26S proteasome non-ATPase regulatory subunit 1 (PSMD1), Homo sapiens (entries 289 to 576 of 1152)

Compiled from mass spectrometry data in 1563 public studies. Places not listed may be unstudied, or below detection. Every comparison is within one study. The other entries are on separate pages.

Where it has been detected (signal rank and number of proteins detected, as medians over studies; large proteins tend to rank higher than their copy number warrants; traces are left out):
  ML-2 cells | rank 500 of 5800 (1 study)
  Ramos cells | rank 440 of 4500 (5 studies, 280 to 690)
  neural stem cells | rank 610 of 8400 (2 studies, 470 to 740)
  MM.1S cells | rank 500 of 5600 (8 studies, middle half 410 to 710)
  U-87 MG cells | rank 480 of 5200 (4 studies, 290 to 890)
  NUGC cells | rank 320 of 2200 (1 study)
  imBMEP-A cells | rank 390 of 3500 (1 study)
  HK-2 cells (Homo sapiens with Severe acute respiratory syndrome coronavirus 2) | rank 440 of 4300 (1 study)
  SW480 cells | rank 540 of 6500 (9 studies, middle half 320 to 560)
  SW48 cells | rank 390 of 3400 (1 study)
  N/TERT-1 keratinocytes | rank 560 of 6900 (1 study)
  induced neurons | rank 520 of 5900 (5 studies, 320 to 580)
  HSB-2 cells | rank 390 of 3300 (1 study)
  Panc 10.05 cells | rank 500 of 5500 (1 study)
  LNCaP cells | rank 480 of 5000 (8 studies, middle half 340 to 600)
  myoblasts (Homo sapiens with Zika virus) | rank 390 of 3300 (1 study)
  NCI-H660 cells | rank 660 of 9500 (1 study)
  stem cell-derived cardiomyocyte aggregates | rank 430 of 4000 (1 study)
  QBI-293 cells | rank 570 of 7000 (1 study)
  fibroblasts | rank 510 of 5700 (6 studies, 260 to 980)
  hippocampal graft (Homo sapiens with Mus musculus) | rank 590 of 7600 (1 study)
  neural stem cell spheroids | rank 350 of 2600 (1 study)
  IGROV1 cells | rank 490 of 5200 (1 study)
  astrocytes | rank 430 of 4000 (3 studies, 340 to 720)
  RD cells | rank 600 of 7700 (2 studies, 540 to 670)
  melanoma | rank 590 of 7300 (3 studies, 340 to 1300)
  naive T cells | rank 510 of 5400 (1 study)
  HEK293 Flp-In cells | rank 640 of 8400 (1 study)
  LS1034 cells | rank 610 of 7900 (1 study)
  SK-N-SH cells (Homo sapiens with West Nile virus) | rank 390 of 3200 (1 study)
  ES-2 cells | rank 480 of 4800 (1 study)
  foreskin fibroblasts | rank 380 of 3000 (3 studies, 210 to 970)
  MOLT-16 cells | rank 400 of 3400 (1 study)
  tumor | rank 550 of 6200 (1 study)
  NIH:OVCAR-3 cells | rank 490 of 4900 (1 study)
  SK-N-SH cells | rank 400 of 3300 (1 study)
  medulloblastoma | rank 620 of 7700 (2 studies, 410 to 830)
  LUHMES cells | rank 490 of 4700 (2 studies, 400 to 570)
  K562 cells | rank 540 of 5900 (24 studies, middle half 380 to 660)
  Huh7 cells | rank 580 of 6500 (14 studies, middle half 470 to 770)
  HEK293 cells | rank 520 of 5300 (54 studies, middle half 410 to 720)
  lymphoma cell lines | rank 680 of 9100 (1 study)
  cholangiocytes | rank 620 of 7500 (1 study)
  HFF cells infected with parasites (Toxoplasma gondii with Homo sapiens) | rank 460 of 4000 (1 study)
  HPAC cells | rank 350 of 2400 (3 studies, 260 to 430)
  THP-1 cells (Homo sapiens with Semliki Forest virus) | rank 510 of 4900 (1 study)
  dental pulp stem cells | rank 480 of 4400 (1 study)
  P12-ICHIKAWA cells | rank 420 of 3300 (1 study)
  cerebral thrombus | rank 170 of 530 (1 study)
  MDA-MB-231 cells | rank 470 of 4100 (40 studies, middle half 310 to 740)
  hematopoietic stem cells | rank 430 of 3500 (1 study)
  LPS141 cells | rank 590 of 6600 (1 study)
  keratinocytes | rank 460 of 4100 (6 studies, 380 to 590)
  pancreatic cancer cell lines | rank 430 of 3500 (1 study)
  PC-3 cells | rank 560 of 5800 (10 studies, middle half 290 to 780)
  OE33 cells | rank 490 of 4600 (2 studies, 300 to 680)
  white matter | rank 440 of 3600 (3 studies, 160 to 1400)
  AsPC-1 cells | rank 460 of 4000 (3 studies, 360 to 950)
  hTERT RPE-1 cells | rank 620 of 7100 (3 studies, 210 to 880)
  NCI-H1650 cells | rank 420 of 3300 (1 study)
  bronchial epithelial cells | rank 450 of 3700 (3 studies)
  neuroblastoma cells | rank 380 of 2700 (2 studies, 370 to 400)
  H4 neuroglioma cells | rank 440 of 3500 (1 study)
  olfactory neuroepithelial cells | rank 400 of 2900 (1 study)
  SK-N-BE(2) cells | rank 610 of 6600 (2 studies, 460 to 750)
  HL-60 cells | rank 510 of 4600 (6 studies, 260 to 1800)
  NCI-H2030 cells | rank 560 of 5600 (2 studies, 430 to 700)
  iPSC-derived podocytes | rank 440 of 3400 (1 study)
  H226 cells | rank 430 of 3100 (1 study)
  activated CD4+ T cells | rank 450 of 3400 (1 study)
  PSN1 cells | rank 720 of 8900 (1 study)
  NCM460 cells | rank 280 of 1300 (1 study)
  MNT-1 cells | rank 580 of 5800 (2 studies, 280 to 880)
  ALL-SIL cells | rank 440 of 3300 (1 study)
  MelJuSo cells | rank 550 of 5000 (2 studies, 430 to 660)
  bone marrow reticulocytes | rank 320 of 1700 (1 study)
  aortic endothelial cells | rank 600 of 6100 (2 studies, 400 to 800)
  22Rv1 cells | rank 550 of 5100 (9 studies, middle half 410 to 630)
  HPB-ALL cells | rank 440 of 3200 (1 study)
  LNCaP AI cells | rank 630 of 6700 (1 study)
  NB4 cells | rank 540 of 4900 (2 studies, 400 to 680)
  92-1 cells | rank 420 of 2900 (1 study)
  MRC-5 cells | rank 460 of 3500 (3 studies, 210 to 830)
  BT12 cells | rank 380 of 2400 (1 study)
  DKFZ-BT66 cells | rank 590 of 5700 (1 study)
  RPMI-8226 cells | rank 610 of 6200 (2 studies, 600 to 620)
  Caki-1 cells | rank 360 of 2200 (3 studies, 320 to 500)
  A431 cells | rank 610 of 6200 (4 studies, 460 to 1100)
  pelvis bone marrow | rank 580 of 5500 (1 study)
  ChiPS4 cells | rank 490 of 3900 (1 study)
  HepG2 cells | rank 600 of 5800 (21 studies, middle half 370 to 920)
  HEK293A cells | rank 520 of 4400 (1 study)
  synovial fibroblasts | rank 500 of 4100 (2 studies, 460 to 540)
  HT-1080 cells | rank 560 of 5000 (5 studies, 250 to 750)
  H460 cells | rank 540 of 4800 (2 studies, 380 to 700)
  H1299 cells | rank 670 of 7300 (3 studies, 320 to 800)
  ovarian tumor | rank 680 of 7300 (3 studies, 580 to 1400)
  Huh1 cells | rank 600 of 5900 (2 studies, 180 to 1000)
  neurons | rank 600 of 5800 (1 study)
  Jurkat cells | rank 600 of 5600 (19 studies, middle half 420 to 840)
  MCF7 cells | rank 520 of 4200 (37 studies, middle half 380 to 720)
  H1792 cells | rank 430 of 2900 (1 study)
  CD4+CCR6+ T cells | rank 560 of 5000 (1 study)
  WI-38 cells | rank 400 of 2500 (1 study)
  neural progenitor cells | rank 610 of 5700 (5 studies, 560 to 670)
  triple-negative breast cancer cells | rank 380 of 2300 (1 study)
  prostate cancer cells | rank 740 of 8400 (2 studies, 520 to 960)
  pluripotent stem cells | rank 610 of 5600 (1 study)
  A431/CCKBR cells | rank 480 of 3500 (1 study)
  SK-BR-3 cells | rank 610 of 5600 (3 studies, 300 to 940)
  451Lu cells | rank 510 of 4000 (1 study)
  NCH82 cells | rank 410 of 2600 (1 study)
  liver spheroids | rank 500 of 3700 (2 studies, 470 to 520)
  Caco-2 cells | rank 550 of 4500 (7 studies, 210 to 780)
  cancer-associated fibroblasts | rank 670 of 6700 (2 studies, 360 to 980)
  CHLA-266 cells | rank 430 of 2700 (1 study)
  MDA-MB-435 cells | rank 370 of 2000 (1 study)
  double-positive cells | rank 620 of 5800 (1 study)
  cartilage chondrocytes | rank 460 of 3100 (1 study)
  MV4-11 cells | rank 660 of 6300 (6 studies, 400 to 910)
  HBLAK cells | rank 410 of 2400 (1 study)
  THP-1 cells (Homo sapiens with Mycobacterium marinum) | rank 460 of 3100 (1 study)
  VL-17A cells | rank 650 of 6100 (1 study)
  myospheres | rank 410 of 2500 (1 study)
  SUIT-2 cells | rank 400 of 2300 (2 studies, 380 to 420)
  bone marrow stromal stem cells | rank 510 of 3700 (1 study)
  SK-HEP-1 cells | rank 500 of 3600 (1 study)
  KM12C cells | rank 690 of 6800 (1 study)
  pancreatic β-like cell spheroids | rank 410 of 2400 (1 study)
  T24 cells | rank 550 of 4400 (4 studies, 96 to 770)
  red blood cells | rank 210 of 650 (6 studies, 110 to 320)
  retina | rank 540 of 4100 (2 studies, 300 to 770)
  CaOV3 cells | rank 600 of 5000 (1 study)
  Flp-In 293 cells | rank 740 of 7700 (1 study)
  T47D cells | rank 550 of 4300 (8 studies, middle half 310 to 750)
  paraganglioma | rank 500 of 3500 (1 study)
  myoblasts | rank 440 of 2700 (2 studies, 390 to 480)
  dermal fibroblasts | rank 620 of 5300 (10 studies, middle half 420 to 710)
  RPTEC/TERT1 cells | rank 490 of 3300 (2 studies, 430 to 550)
  interventricular septum | rank 630 of 5400 (1 study)
  brown adipocytes | rank 470 of 3100 (1 study)
  ABC-1 cells | rank 490 of 3300 (1 study)
  B-ALL cells | rank 360 of 1800 (1 study)
  skin organoid epidermis | rank 720 of 7100 (1 study)
  hepatic progenitor cells | rank 500 of 3400 (1 study)
  telencephalic organoids | rank 660 of 5900 (1 study)
  glioblastoma tumor | rank 480 of 3100 (1 study)
  brain endothelial cells | rank 790 of 8500 (1 study)
  low-grade serous ovarian carcinoma cell lines | rank 640 of 5500 (1 study)
  lung tumor | rank 600 of 4700 (5 studies, 160 to 1200)
  786-O cells | rank 380 of 1900 (2 studies, 260 to 490)
  MOLM-13 cells | rank 600 of 4800 (4 studies, 470 to 1200)
  T cells | rank 530 of 3700 (7 studies, 280 to 1200)
  SCC61 cells | rank 500 of 3300 (1 study)
  CD4+ T cells | rank 630 of 5200 (4 studies, 450 to 2500)
  HCC38 cells | rank 270 of 960 (1 study)
  brainstem organoids | rank 480 of 3000 (1 study)
  OMM2.3 cells | rank 500 of 3300 (1 study)
  MEG-01 cells | rank 750 of 7300 (2 studies, 620 to 870)
  mature monocyte-derived dendritic cells | rank 540 of 3800 (1 study)
  EGI-1 cells | rank 670 of 5800 (1 study)
  PC-3 and PC-3M cells | rank 450 of 2600 (1 study)
  NLF cells | rank 530 of 3600 (1 study)
  UMRC-2 cells | rank 430 of 2400 (1 study)
  C1R cells | rank 420 of 2200 (1 study)
  hepatocyte-like cells | rank 510 of 3300 (1 study)
  right atrium | rank 650 of 5200 (2 studies, 480 to 820)
  induced hepatocytes | rank 680 of 5900 (1 study)
  lung endothelial cells | rank 830 of 8500 (1 study)
  JSQ-3 cells | rank 510 of 3300 (1 study)
  kidney endothelial cells | rank 830 of 8500 (1 study)
  BT-20 cells | rank 700 of 6000 (2 studies, 410 to 980)
  induced regulatory T cells | rank 530 of 3500 (1 study)
  bone marrow mesenchymal progenitor cells | rank 530 of 3500 (1 study)
  iPSC-derived dopaminergic neurons | rank 840 of 8800 (1 study)
  breast | rank 590 of 4200 (4 studies, 500 to 1500)
  THP-1 cells | rank 600 of 4400 (20 studies, middle half 490 to 770)
  cardiac endothelial cells | rank 830 of 8400 (1 study)
  blood outgrowth endothelial cells | rank 830 of 8300 (1 study)
  monocytes (Homo sapiens with Zika virus) | rank 490 of 2800 (1 study)
  CD34+ bone marrow cells | rank 580 of 4100 (1 study)
  H4 cells | rank 650 of 5100 (1 study)
  ACH-3P cells | rank 460 of 2600 (1 study)
  RPE1 cells | rank 500 of 3000 (5 studies, 260 to 750)
  vertebra bone marrow | rank 680 of 5400 (1 study)
  SF188 cells | rank 480 of 2800 (1 study)
  epidermal keratinocytes | rank 500 of 2900 (3 studies, 360 to 1200)
  glioma stem cells | rank 770 of 7000 (3 studies, 590 to 780)
  hCMEC/D3 cells | rank 680 of 5500 (2 studies, 590 to 780)
  bone marrow plasma cells | rank 650 of 4900 (2 studies, 340 to 960)
  CD8+ T cell clones | rank 490 of 2800 (1 study)
  coronary artery endothelial cells | rank 580 of 3900 (4 studies, 290 to 740)
  2-cell embryo | rank 720 of 6100 (1 study)
  podocytes | rank 480 of 2700 (2 studies, 420 to 540)
  TIG-3 cells | rank 760 of 6700 (1 study)
  OCI-AML3 cells | rank 620 of 4300 (3 studies, 440 to 740)
  skin fibroblasts | rank 590 of 3900 (10 studies, middle half 460 to 790)
  HEL cells | rank 700 of 5500 (1 study)
  medulloblastoma tumor | rank 850 of 8300 (1 study)
  H441 cells | rank 820 of 7600 (3 studies, 750 to 920)
  hTERT-BJ-5ta fibroblasts | rank 450 of 2300 (1 study)
  THP-1 macrophages | rank 530 of 3200 (11 studies, middle half 320 to 680)
  monocyte-derived mature dendritic cells | rank 590 of 3900 (1 study)
  A549-ACE2 cells (Homo sapiens with Severe acute respiratory syndrome-related coronavirus) | rank 710 of 5700 (1 study)
  SK-MEL-2 cells | rank 760 of 6600 (1 study)
  Kasumi-1 cells | rank 630 of 4500 (3 studies, 340 to 660)
  HaCaT cells | rank 540 of 3200 (8 studies, middle half 420 to 760)
  umbilical vein endothelial cells | rank 610 of 4100 (6 studies, 330 to 1100)
  Capan-2 cells | rank 470 of 2400 (3 studies, 390 to 510)
  liver endothelial cells | rank 880 of 8400 (1 study)
  cortical plate | rank 480 of 2600 (1 study)
  ME-1 cells | rank 730 of 5800 (1 study)
  adipocytes | rank 580 of 3700 (2 studies, 170 to 1000)
  kidney tubulointerstitium | rank 790 of 6800 (1 study)
  PeTa cells | rank 580 of 3700 (1 study)
  iPSC-derived astrocytes | rank 790 of 6800 (4 studies, 480 to 830)
  SQ20B cells | rank 550 of 3200 (1 study)
  sperm | rank 490 of 2600 (9 studies, middle half 160 to 570)
  pelvis | rank 710 of 5400 (1 study)
  A375R cells | rank 730 of 5600 (1 study)
  BE(2)-C cells | rank 720 of 5400 (2 studies, 430 to 1000)
  H1944 cells | rank 500 of 2700 (1 study)
  aortic smooth muscle cells | rank 700 of 5300 (1 study)
  germinal vesicle oocytes | rank 750 of 6000 (1 study)
  pancreatic islets | rank 660 of 4700 (3 studies, 440 to 970)
  limbal epithelial stem cells | rank 620 of 4100 (1 study)
  metastatic pancreatic ductal adenocarcinoma tumor | rank 810 of 7000 (1 study)
  adrenal gland | rank 770 of 6300 (3 studies, 660 to 1300)
  patient-derived tumoroids | rank 800 of 6600 (1 study)
  PNT1A cells | rank 720 of 5300 (1 study)
  colon cancer cells | rank 770 of 6100 (1 study)
  left atrium | rank 720 of 5300 (1 study)
  right ventricle myocardium | rank 510 of 2600 (1 study)
  endothelial colony forming cells | rank 900 of 8300 (1 study)
  AMO-1 cells | rank 620 of 3900 (2 studies, 470 to 770)
  IMR-90 cells | rank 860 of 7500 (1 study)
  bone marrow mesenchymal stromal cells | rank 690 of 4800 (2 studies, 430 to 950)
  Purkinje cells | rank 580 of 3400 (1 study)
  kidney cortex | rank 680 of 4600 (2 studies, 650 to 710)
  OVSAHO cells | rank 700 of 5000 (1 study)
  embryo | rank 350 of 1200 (1 study)
  granulosa cells | rank 640 of 4000 (4 studies, 250 to 960)
  iPSC-derived cardiomyocytes | rank 690 of 4600 (8 studies, middle half 520 to 710)
  HFF-1 cells | rank 690 of 4700 (4 studies, 390 to 840)
  peripheral blood leukemia cells | rank 760 of 5600 (3 studies, 750 to 760)
  VCaP cells | rank 810 of 6300 (2 studies, 630 to 980)
  NCI-H292 cells | rank 460 of 2000 (1 study)
  MCF10A cells | rank 690 of 4500 (10 studies, middle half 450 to 910)
  ReN-derived astrocytes | rank 490 of 2300 (1 study)
  skull bone marrow | rank 680 of 4300 (1 study)
  gingival fibroblasts (Homo sapiens with Human alphaherpesvirus 1) | rank 740 of 5200 (1 study)
  Hs 766T cells | rank 500 of 2400 (2 studies, 460 to 540)
  HPAF-II cells | rank 540 of 2700 (3 studies, 450 to 690)
  LN-229 cells | rank 460 of 2000 (2 studies, 260 to 660)
  liver microtissues | rank 370 of 1300 (1 study)
  macrophages | rank 620 of 3600 (2 studies, 540 to 710)
  CFPAC-1 cells | rank 480 of 2200 (2 studies, 480 to 490)
  ovarian carcinoma | rank 690 of 4400 (1 study)
  cortical neurons | rank 480 of 2200 (1 study)
  SUP-T1 cells | rank 540 of 2700 (2 studies, 310 to 770)
  iPSC-derived cardiomyocyte differentiation culture | rank 690 of 4400 (1 study)
  KM12SM cells | rank 850 of 6700 (1 study)
  iPSC-derived midbrain progenitor cells | rank 850 of 6700 (1 study)
  MO3.13 cells | rank 450 of 1800 (4 studies, 250 to 540)
  peripheral blood AML blasts | rank 780 of 5500 (1 study)
  DU145 cells | rank 830 of 6200 (2 studies, 680 to 980)
  Mast97 cells | rank 980 of 8700 (1 study)
  choroid plexus organoids | rank 840 of 6300 (1 study)
  KM12 cells | rank 780 of 5500 (2 studies, 200 to 1400)
  MAST109 cells | rank 990 of 8700 (1 study)
  low-density neutrophils | rank 610 of 3200 (1 study)
  AGS cells | rank 770 of 5300 (3 studies, 760 to 1000)
  RH36 cells | rank 690 of 4300 (1 study)
  breast cell lines | rank 520 of 2300 (1 study)
  colon mucosa | rank 650 of 3700 (4 studies, 570 to 660)
  AC16 cells | rank 860 of 6500 (2 studies, 830 to 890)
  kidney organoids | rank 670 of 3800 (2 studies, 640 to 690)
  articular chondrocytes | rank 910 of 7200 (1 study)
  NBL-S cells | rank 670 of 3900 (1 study)
  stem cell-derived islets | rank 740 of 4700 (1 study)
  HMEC-1 cells | rank 620 of 3300 (1 study)
  HT-29 cells | rank 920 of 7100 (6 studies, 410 to 1800)
  colorectal tumor | rank 690 of 4000 (5 studies, 360 to 1600)
  CD4+ CAR-T cells | rank 780 of 5100 (1 study)
  colorectal cancer organoids | rank 740 of 4600 (4 studies, 140 to 820)
  SU-DIPGXIII cells | rank 560 of 2600 (1 study)
  iPSC-derived macrophages | rank 750 of 4500 (4 studies, 310 to 1000)
  pancreatic stellate cells | rank 590 of 2800 (2 studies, 340 to 840)